Title: Escherichia coli Histidinol-phosphate aminotransferase (hisC) [P06986]

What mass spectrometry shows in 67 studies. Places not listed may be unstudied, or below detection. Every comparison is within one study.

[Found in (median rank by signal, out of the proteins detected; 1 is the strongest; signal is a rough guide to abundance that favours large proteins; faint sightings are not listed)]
- cultured cells (Escherichia coli with Escherichia phage hildybeyeler) | no. 290 of 2400 (1 study)
- cultured cells (Escherichia coli with Eggerthella lenta) | no. 300 of 1300 (1 study)
- cultured cells | no. 520 of 1700 (57 studies, middle half 300 to 1000)
- cultured cells (Escherichia coli with Piromyces finnis) | no. 580 of 1600 (1 study)
- adhered cells | no. 500 of 950 (1 study)
- biofilm | no. 740 of 2100 (2 studies, 720 to 760)
- cultured cells (Escherichia coli with Escherichia virus T7) | no. 1500 of 2700 (1 study)

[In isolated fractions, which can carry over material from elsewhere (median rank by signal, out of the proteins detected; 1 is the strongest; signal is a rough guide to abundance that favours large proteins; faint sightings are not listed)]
- cultured cells, soluble fraction | no. 220 of 2100 (1 study)
- culture medium (Escherichia phage lambda with Escherichia coli) | no. 330 of 1500 (1 study)
- cultured cells, insoluble fraction | no. 540 of 2100 (1 study)
- cultured cells, protein aggregates | no. 670 of 2400 (1 study)

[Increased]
- Escherichia coli K-12 cells | norvaline added vs no addition, editing-deficient IleRS with clpB deletion | 2.1-fold (n=4)
- Escherichia coli K-12 cells | norvaline added vs no addition, editing-deficient IleRS | 2.3-fold (n=4)
- Escherichia coli K-12 MG1655 cells grown in Gutnick minimal medium and nitrogen-starved for 24 h | hfq deletion vs wild type | 1.4-fold (n=3)
- Escherichia coli ATCC 25922 grown to early stationary phase in Mueller-Hinton broth | nitroxoline-resistant mutant M7 vs wild type | 1.6-fold (n=4)
- Escherichia coli BW25113 cells grown anaerobically in LB with nitrate | mnmA deletion vs wild type | 1.8-fold (n=3)
- formatotrophic engineered Escherichia coli strains carrying a mevalonate pathway plasmid, grown on formate and glucose | K4M-derived strains (cnFDH) vs K4e parent (psFDH), during mevalonate production | 2.7-fold (n=4)
- engineered formatotrophic Escherichia coli K4 strains carrying the mevalonate pathway plasmid | K4M* strain vs K4e parental strain, during mevalonate production | 2.3-fold (n=4)
- engineered formatotrophic Escherichia coli K4 strains carrying the mevalonate pathway plasmid | evolved K4Me1 vs K4e parental strain, during mevalonate production | 2.6-fold (n=4)
- engineered formatotrophic Escherichia coli K4 strains carrying the mevalonate pathway plasmid | evolved K4Me2 vs K4e parental strain, during mevalonate production | 5-fold (n=4)
- engineered formatotrophic Escherichia coli K4 strains | K4M* strain vs K4e parental strain | 1.6-fold (n=3)
- engineered formatotrophic Escherichia coli K4 strains | evolved K4Me2 vs K4e parental strain | 2-fold (n=3)
- Escherichia coli BW25113 cells grown in M9 minimal medium | argR deletion vs wild type, both in glucose | 1.7-fold (n=3)
- Escherichia coli BW25113 cells grown in M9 minimal medium | argR deletion vs wild type, both in glucose plus L-arginine | 2.3-fold (n=3)
- Escherichia coli BW25113 cells grown in M9 minimal medium | argR deletion vs wild type, both in glucose plus casamino acids | 2.9-fold (n=3)
- Escherichia coli BLR(DE3) cells grown in Luria Bertani broth | stationary phase (22 h) vs exponential phase (3 h) | 3.1-fold (n=5)
- soluble fraction of E. coli delta metC cells grown in minimal medium to stationary phase | Resc4 expression vs natural metC expression | 3.1-fold (n=3)

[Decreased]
- Escherichia coli MG1655 cultures grown to mid-log phase | relA spoT double mutant vs wild type | 3.6-fold (n=3)
- Escherichia coli K-12 DH5α cells grown in M9LB medium | exponential phase vs lag phase | 1.6-fold (n=3)
- OOPS interphase (protein-RNA adducts) from UV-cross-linked Escherichia coli K-12 DH5α cells grown in M9LB medium | exponential phase vs lag phase | 1.4-fold (n=3)
- Escherichia coli K-12 MG1655 cells grown in Gutnick minimal medium and nitrogen-starved for 24 h | sdsR deletion vs wild type | 1.8-fold (n=3)
- Escherichia coli ATCC 25922 grown to early stationary phase in Mueller-Hinton broth | nitroxoline-resistant mutant M10 vs wild type | 2.8-fold (n=4)
- Escherichia coli K-12 MG1655 cultures | lon E240K suppressor vs rnpA49 parent, both at 30 C | 2.2-fold (n=2)
- Escherichia coli K-12 MG1655 cultures | lon E240K suppressor vs rnpA49 parent, both at 40 C | 3-fold (n=2)
- Escherichia coli K-12 MG1655 cultures | 5x rnpA49 amplification vs rnpA49 parent, both at 30 C | 3.5-fold (n=2)
- Escherichia coli K-12 MG1655 cultures | 5x rnpA49 amplification vs rnpA49 parent, both at 40 C | 3.7-fold (n=2)
- Escherichia coli ATCC 25922 cultures in LB medium | recA deletion vs wild type, both treated with ciprofloxacin | 1.8-fold (n=6)
- Escherichia coli clinical isolate FI14 cultures in LB medium | recA deletion vs wild type, both treated with ciprofloxacin | 1.7-fold (n=6)
- Escherichia coli BW25113 cells grown in M9 minimal medium | glucose plus casamino acids vs glucose only, wild type | 5.9-fold (n=3)
- Escherichia coli BW25113 cells grown in M9 minimal medium | glucose plus casamino acids vs glucose only, argR deletion | 3.4-fold (n=3)
- Escherichia coli cells grown in M9 minimal medium | glucose plus casamino acids vs glucose only, strain LY177 | 4.3-fold (n=3)

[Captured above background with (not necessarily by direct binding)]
- probe-labelled proteins enriched from live Escherichia coli K12 ΔpdxJ cells | PL10 probe enrichment vs DMSO | 6.4-fold (n=3)